Small molecules in human blood plasma from euploid individuals (positive-ion metabolomics)

Plasma from people without trisomy 21, spanning infancy to old age and both sexes, was extracted with cold methanol, acetonitrile and water. It was profiled by untargeted liquid chromatography–mass spectrometry in positive-ion mode. These samples served as euploid controls in a study of Down syndrome.

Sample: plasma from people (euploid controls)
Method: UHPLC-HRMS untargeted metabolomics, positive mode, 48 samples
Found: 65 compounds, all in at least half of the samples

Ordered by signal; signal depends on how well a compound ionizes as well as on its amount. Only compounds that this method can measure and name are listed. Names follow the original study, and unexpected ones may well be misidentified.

| Rank | Compound | Seen in |
| --- | --- | --- |
| 1 | Leucine | 48/48 |
| 2 | Valine | 48/48 |
| 3 | Proline | 48/48 |
| 4 | Creatine | 48/48 |
| 5 | Creatinine | 48/48 |
| 6 | Phenylalanine | 48/48 |
| 7 | Tryptophan | 48/48 |
| 8 | Alanine | 48/48 |
| 9 | Tyrosine | 48/48 |
| 10 | 5-Oxoproline | 48/48 |
| 11 | Methionine | 48/48 |
| 12 | Glutamine | 48/48 |
| 13 | Lysine | 48/48 |
| 14 | Dimethylglycine | 48/48 |
| 15 | Hypoxanthine | 48/48 |
| 16 | Threonine | 48/48 |
| 17 | CAR 8:1 | 48/48 |
| 18 | Histidine | 48/48 |
| 19 | Methionine sulfoxide | 48/48 |
| 20 | Ornithine | 48/48 |
| 21 | Arginine | 48/48 |
| 22 | CAR 5:0 | 48/48 |
| 23 | Pyridoxamine 5'-phosphate | 48/48 |
| 24 | Glutamic acid | 48/48 |
| 25 | CAR 10:1 | 48/48 |
| 26 | CAR 10:0 | 48/48 |
| 27 | Cysteine | 48/48 |
| 28 | Indole | 48/48 |
| 29 | Citrulline | 48/48 |
| 30 | trans-4-Hydroxyproline | 48/48 |
| 31 | Adenine | 48/48 |
| 32 | Serine | 48/48 |
| 33 | Kynurenine | 48/48 |
| 34 | Allantoic acid | 48/48 |
| 35 | Indole-3-acetic acid | 48/48 |
| 36 | 3-Methyleneoxindole | 48/48 |
| 37 | Cysteinylglycine | 48/48 |
| 38 | CAR 4:0;OH | 48/48 |
| 39 | Anthranilic acid | 47/48 |
| 40 | Asparagine | 48/48 |
| 41 | CAR 6:0 | 48/48 |
| 42 | N-Acetylornithine | 48/48 |
| 43 | Homocysteine | 48/48 |
| 44 | Taurine | 48/48 |
| 45 | Picolinic acid | 48/48 |
| 46 | gamma-Glutamylalanine | 48/48 |
| 47 | Cystine | 48/48 |
| 48 | gamma-Glutamylglutamine | 47/48 |
| 49 | 4-Acetamidobutanoic acid | 48/48 |
| 50 | S1P | 48/48 |
| 51 | CAR 12:1 | 48/48 |
| 52 | Xanthine | 48/48 |
| 53 | Uracil | 48/48 |
| 54 | CAR 5:1 | 48/48 |
| 55 | 5-Hydroxyindoleacetic acid | 48/48 |
| 56 | Inosine | 48/48 |
| 57 | Pyridoxal | 41/48 |
| 58 | 2-Oxoarginine | 44/48 |
| 59 | Aspartic acid | 48/48 |
| 60 | Indole-3-acetaldehyde | 48/48 |
| 61 | Choline | 48/48 |
| 62 | Quinolinic acid | 47/48 |
| 63 | Hexanoic acid | 48/48 |
| 64 | Serotonin | 48/48 |
| 65 | Carnitine | 43/48 |

Branched-chain amino acids, proline, creatine and creatinine give the strongest signals, as expected for circulating plasma. Short- and medium-chain acylcarnitines and several tryptophan catabolites, including kynurenine, anthranilic acid and quinolinic acid, are also detected. Intensities depend on how readily each compound ionizes, so the order is only a rough guide to concentration; free carnitine's very low placement, for example, does not reflect its normally high plasma level.